Title: ZNF669 (Zinc finger protein 669), Homo sapiens

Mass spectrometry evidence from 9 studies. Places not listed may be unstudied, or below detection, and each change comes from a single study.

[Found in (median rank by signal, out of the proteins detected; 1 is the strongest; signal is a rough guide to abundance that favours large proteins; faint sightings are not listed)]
- 1321N1 cells; rank 5300 of 11000 (1 study)
- NCI-H660 cells; rank 5600 of 9500 (1 study)
- Huh7 cells; rank 6800 of 10000 (2 studies)
- MDA-MB-468 cells; rank 7200 of 11000 (1 study)
- Merkel cell carcinoma xenograft tumor (Homo sapiens with Mus musculus); rank 7200 of 11000 (1 study)
- HEK293 cells; rank 7400 of 11000 (1 study)
- HCT116 cells; rank 7500 of 11000 (1 study)

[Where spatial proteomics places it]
- nucleus; NCI-H1975 cells, NCI-H2009 cells, NCI-H727 cells

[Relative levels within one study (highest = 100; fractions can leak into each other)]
- fractions of neural stem cells: nucleus 100, whole 62, cytosol 44

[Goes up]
- covalent PIN1 inhibitor CL41 vs DMSO [cultured human cells]: 1.4x (n=2)

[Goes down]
- 2% DMSO vs N2B27 medium without DMSO [human naive pluripotent stem cells differentiated in 2D culture toward trophectoderm]: 1.8x
- H2O2 (60 min) vs untreated [chromatin fraction of human U2OS cells]: 2.5x (n=4)

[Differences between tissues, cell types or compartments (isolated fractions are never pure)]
- nucleus vs cytosol [human neural stem cells]: 2.2x higher (n=4)